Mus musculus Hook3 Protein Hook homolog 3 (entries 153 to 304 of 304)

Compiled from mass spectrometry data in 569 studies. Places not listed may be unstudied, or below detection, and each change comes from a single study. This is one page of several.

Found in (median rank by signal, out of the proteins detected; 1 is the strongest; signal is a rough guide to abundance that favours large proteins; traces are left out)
brainstem | #2200 of 5000 (2 studies, 1900 to 2500)
lymph node T cells | #2600 of 7000 (1 study)
tendon | #1900 of 3600 (1 study)
liver | #2300 of 5300 (67 studies, middle half 1700 to 3100)
hepatoma cells | #3000 of 8600 (1 study)
natural killer cells | #2200 of 4600 (2 studies, 1800 to 2500)
forearm bone | #2600 of 6400 (1 study)
alveolar macrophages | #2100 of 4000 (1 study)
stomach | #2900 of 7700 (3 studies, 2300 to 3100)
pelvis | #2600 of 6100 (1 study)
tibialis anterior muscle | #1800 of 3000 (1 study)
B cells | #2700 of 6800 (2 studies, 1600 to 3800)
Hepa 1-6 cells | #2900 of 7800 (1 study)
cortical GFP-negative cells | #2100 of 3900 (2 studies)
spinal cord macrophages | #3100 of 8400 (1 study)
adipose tissue | #2700 of 6500 (1 study)
mammary tumor cells | #1700 of 2700 (1 study)
posterior presomitic mesoderm | #2900 of 7400 (1 study)
late 2-cell embryo | #2400 of 5200 (2 studies, 2000 to 2900)
left ventricle | #2400 of 4800 (5 studies, 710 to 2800)
neural progenitor cells | #2300 of 4600 (2 studies, 1200 to 3400)
kidney medullary cells | #2200 of 4200 (1 study)
N9 microglia | #2700 of 6300 (1 study)
C2C12 myotubes | #2100 of 3800 (3 studies, 1900 to 2400)
right ventricle | #2400 of 4900 (3 studies, 1700 to 2800)
colon | #3100 of 8200 (4 studies, 1400 to 4200)
late 1-cell embryo | #2500 of 5200 (2 studies, 2200 to 2800)
immortalized bone marrow-derived macrophages | #2400 of 4800 (4 studies, 820 to 3700)
muscle stem cells | #2700 of 5900 (2 studies, 2100 to 3300)
cardiomyocytes | #2700 of 5800 (2 studies, 1500 to 3800)
corpus callosum | #2500 of 5100 (2 studies, 2500 to 2600)
head | #2700 of 5800 (1 study)
bone marrow monocytes | #2300 of 4100 (1 study)
large intestine | #3000 of 7300 (1 study)
spinal cord | #2100 of 3400 (4 studies, 1900 to 2200)
anterior presomitic mesoderm | #3100 of 7500 (1 study)
GT1-7 cells | #2200 of 3700 (1 study)
alveolar type 2 cells | #2200 of 3700 (1 study)
somites | #3100 of 7500 (1 study)
lung adenocarcinoma cells | #2700 of 5500 (1 study)
KPK cells | #2200 of 3700 (1 study)
primary myoblasts | #2600 of 5000 (2 studies)
CD4+ T cells | #3100 of 7100 (7 studies, 2200 to 4900)
mixed forebrain culture | #2200 of 3300 (1 study)
microglia | #3000 of 6100 (8 studies, middle half 2800 to 3100)
γδT17 cells | #3000 of 6100 (1 study)
lens | #2200 of 3200 (1 study)
intestine | #3400 of 7800 (2 studies, 2800 to 4100)
MII oocytes | #2800 of 5200 (2 studies, 2500 to 3100)
oocytes | #2400 of 3700 (3 studies, 1200 to 2400)
RAW264.7 cells | #2800 of 5100 (4 studies, 1600 to 3100)
circle of Willis | #2500 of 4000 (1 study)
MEF cells | #2800 of 5100 (1 study)
liver-recruited macrophages | #2700 of 4600 (1 study)
AML12 cells | #2500 of 4100 (3 studies, 2300 to 3500)
activated B cells | #3500 of 7800 (2 studies, 3100 to 3900)
Hoxb8 progenitor cells | #2800 of 4800 (1 study)
KP-1 cells | #2400 of 3600 (1 study)
Th17 cells | #3200 of 6000 (1 study)
cardiac outflow tract | #3300 of 6200 (1 study)
spleen B cells | #3200 of 5900 (2 studies, 3100 to 3300)
BV-2 cells | #3600 of 7100 (2 studies, 3200 to 3900)
cytotoxic T cells | #3400 of 6600 (5 studies, 3100 to 4100)
mIMCD-3 cells | #3000 of 5100 (2 studies, 2800 to 3200)
naive CD8+ T cells | #2900 of 4700 (2 studies, 2500 to 3300)
calvaria | #2900 of 4600 (1 study)
Pfa1 cells | #2700 of 4100 (1 study)
embryonic stem cells | #3300 of 5900 (10 studies, middle half 3000 to 3900)
CD8+ T cells | #3600 of 6700 (11 studies, middle half 2700 to 3900)
testis | #3900 of 7800 (4 studies, 2600 to 5700)
Ba/F3 cells | #3200 of 5300 (2 studies)
Th2 cells | #3800 of 7200 (2 studies, 3400 to 4100)
embryo | #3300 of 5400 (2 studies, 3100 to 3400)
J774A.1 cells | #3500 of 5900 (1 study)
leukemia stem cells | #3500 of 6100 (2 studies, 2500 to 4600)
thymus | #4100 of 7900 (2 studies, 4000 to 4300)
small intestine | #3400 of 5200 (1 study)
LLC cells | #3600 of 5500 (1 study)
MIN6 cells | #4500 of 8300 (1 study)
T cells | #4100 of 6800 (2 studies, 3800 to 4400)
gastruloids | #3800 of 5500 (1 study)
CGR8 cells | #4000 of 6000 (1 study)
pluripotent stem cells | #4400 of 7000 (1 study)
pancreas | #4900 of 7900 (1 study)
IMG microglial cells | #5300 of 8100 (1 study)

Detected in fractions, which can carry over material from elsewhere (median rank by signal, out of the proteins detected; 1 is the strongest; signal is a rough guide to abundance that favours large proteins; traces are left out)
gastrocnemius muscle, soluble fraction | #650 of 4300 (1 study)
primary myoblasts, cytoplasm | #640 of 3800 (1 study)
iKras PDAC cells, OOPS organic phase | #550 of 2800 (1 study)
RAW264.7 cells, phagosomes | #620 of 2800 (1 study)
heart left ventricle, soluble fraction | #940 of 5500 (1 study)
liver, post-nuclear supernatant | #890 of 3800 (1 study)
gonadal white adipocytes, culture medium | #1200 of 6900 (1 study)
cerebral cortex, cytosol | #1400 of 8200 (1 study)
brain endothelial cells, extracellular vesicles | #1100 of 4900 (1 study)
cortical neuron soma, soma | #1300 of 5800 (1 study)
heart, membranes | #1300 of 4900 (1 study)
hippocampus, cytosol | #1600 of 7800 (1 study)
bone marrow neutrophils, neutrophil extracellular traps | #1300 of 4600 (1 study)
brain microvessels, microvascular fragments | #1800 of 9100 (1 study)
bone marrow, cytoplasm | #1800 of 7300 (1 study)
cerebral cortex, synaptoneurosomes | #1900 of 8600 (1 study)
kidney, nuclear extract | #2000 of 7200 (1 study)
lung, nuclear extract | #2100 of 7400 (1 study)

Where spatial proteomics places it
cytoplasm | liver

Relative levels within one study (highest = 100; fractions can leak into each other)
cultured microglia 100, microglia 54, BV-2 cells 34
skeletal muscle 100, kidney 84, brain 76, gonadal adipose tissue 68, down to small intestine 26
paw skin 100, dorsal root ganglion 62, sciatic nerve 49, dorsal spinal cord 33
fractions of 4T1 cells: large extracellular vesicles 100, 2800 g pellet 69, blebbisomes 44, small extracellular vesicles 31, down to motile vesicles 16

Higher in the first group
96 h vs 0 h — mouse embryonic stem cell-derived gastruloids — quantified only in 96 h (n=3)
120 h vs 0 h — mouse embryonic stem cell-derived gastruloids — 1.6× (n=3)
day 4 neutrophils vs day 0 progenitors, control cells — neutrophils differentiated from mouse Hoxb8 cells for 4 days vs mouse Hoxb8 cell-derived progenitors, before differentiation — 2.7× (n=3)
ethanol vs untreated, in wild-type cells — mouse kidney medullary (KM) cells — 2.5× (n=3)
tirapazamine-resistant subline (kept in 5 µM tirapazamine) vs parental line — mouse MH22a hepatoma cells — 1.5× (n=3)
4F mini-oocytes (day 21) vs in vivo fully grown oocytes — oocyte-like cells (mini-oocytes) induced in culture from mouse embryonic stem cells vs fully grown oocytes collected from ovaries of mice — 1.9× (n=3)
treated vs untreated — proximal colon of mice — 1.5× (n=8)
round spermatids vs late diplotene spermatocytes — sorted male germ cells from mouse testis — 9.3× (n=3)
smooth muscle-specific LRP1 knockout vs wild type — superior mesenteric artery of 14-week-old mice — 1.6× (n=4)
Mov10l1 conditional knockout vs littermate control — testes of adult mice — 2.4× (n=5)
NHWD870 (4 mg/kg, 3 weeks) vs untreated — testis of six-week-old male C57 mice — 1.3× (n=3)

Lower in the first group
anti-IgM + anti-CD40 (40 h) vs naive — B cells purified from lymph nodes of adult C57BL/6 mice — 1.5× (n=3)
CRM12 C. rodentium-attached cells (6 dpi) vs uninfected — EpCAM+ colonic epithelial cells sorted from distal colon of C57BL/6 mice — 1.4× (n=3)
serum/LIF steady state vs 2iL ground state — mouse E14Tg2a embryonic stem cells — 1.9× (n=3)
epiblast-like cells (48 h differentiation) vs naive embryonic stem cells, both wild type — epiblast-like cells differentiated for 48 h from mouse J1 embryonic stem cells vs naive mouse J1 embryonic stem cells cultured in 2i/LIF — 2.1× (n=3)
cardiac-specific Cox10 knockout vs wild type — heart of young mice — 1.5× (n=5)
Rbm20 P635L knock-in vs wild type — NP-40 soluble fraction of left ventricles of 14-17 week old mice — 1.3× (n=6)
Rbm20 R636Q knock-in vs wild type — NP-40 soluble fraction of left ventricles of 14-17 week old mice — 1.4× (n=6)
wild-type Citrobacter rodentium infection vs uninfected — intestinal epithelial cells isolated from the colon of mice — 1.4× (n=2)
liver-specific Lonp1 knockout vs wild type — liver of mice — 2× (n=3)
osmotic stress (sucrose 450 mosm/L, 24 h) vs control medium, both mock transfected — mouse embryonic fibroblast (MEF) cells — 1.9× (n=5)
valinomycin vs vehicle — mouse NIH-3T3 fibroblasts — 1.8× (n=3)
postnatal day 15 vs day 10 — oocytes isolated from mouse ovaries — 1.8× (n=6)
24 h 2D culture of primary hepatocytes vs whole liver — primary hepatocytes isolated from liver of adult male C57BL/6NTac mice and 2D-cultured vs liver of adult male C57BL/6NTac mice — 5.4× (n=8)
early pachytene vs zygotene spermatocytes — sorted male germ cells from mouse testis — 1.7× (n=3)
early diplotene vs late pachytene spermatocytes — sorted male germ cells from mouse testis — 3× (n=3)

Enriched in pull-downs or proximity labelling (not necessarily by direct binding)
anti-Menin pull-down vs control IgG pull-down — cerebral cortex of E18.5 mouse embryos — 7.2× (n=2)
ATG7(2) pull-down vs empty vector pull-down — anti-FLAG pull-downs from Atg7 knockout mouse embryonic fibroblasts — 2.3× (n=3)
Anxa1-Cre APEX2 pull-down vs Cre-negative control, Lrrk2 G2019S vehicle — streptavidin pull-downs of APEX2-biotinylated proteins from the substantia nigra pars compacta of adult mice with Anxa1-Cre-targeted dopamine neurons — quantified only in G2019S vehicle (n=3)

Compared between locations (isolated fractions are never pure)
MoVes vs large EVs — extracellular vesicles from mouse 4T1 breast cancer cells — 6.9× lower (n=3)
distal vs proximal colon epithelium — Mus musculus — 1.5× higher (n=4)
dorsal spinal cord vs dorsal root ganglia — Mus musculus — 1.8× lower (n=6)
kidney vs brain — Mus musculus — 1.6× lower (n=2)
kidney vs liver, ZT7 — Mus musculus nuclear extract — 1.6× higher (n=3)
liver vs brain — Mus musculus — 1.4× lower (n=2)
nucleus vs cytosol — mouse neural stem cells — 1.8× lower (n=4)
pDC vs cDC2 — Mus musculus — 1.5× higher (n=4)

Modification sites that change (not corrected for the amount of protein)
S162 phosphorylation (Q8BUK6): TrkC D240A;D242A knock-in vs wild type — cortex of 4-6 week-old mice — 1.3× lower (n=4)
S238 phosphorylation (Q8BUK6): quizartinib (24 h) vs untreated — mouse Ba/F3 cells expressing FLT3-ITD with the insertion in the tyrosine kinase domain — 2× lower (n=4)
S238 phosphorylation (Q8BUK6): P301S (PS19) tauopathy model vs wild type — brain (anterior left hemisphere) of mice — 1.8× lower (n=4)
S238 phosphorylation (Q8BUK6): HBSS starvation (1 h) vs fed DMEM, in ULK1-re-expressing cells — ULK1/ULK2 double knockout mouse embryonic fibroblasts — 2.2× higher (n=5)
S238 phosphorylation (Q86VS8): 1-NM-PP1 vs DMSO pretreatment, both with 4OHT induction — Erk1-knockout, Erk2-null mouse embryonic stem cells expressing analogue-sensitive Erk2 Q103A and inducible cRAF-ErT2 — 1.5× lower (n=3)
Y651 phosphotyrosine (Q8BUK6): Fgfr2 lacking exon 18 vs full-length Fgfr2 — mouse NMuMG mammary epithelial cells stably expressing the indicated construct — 2.1× lower (n=3)
Y708 phosphotyrosine (Q8BUK6): Fgfr2 lacking exon 18 vs full-length Fgfr2 — mouse NMuMG mammary epithelial cells stably expressing the indicated construct — 2.6× lower (n=3)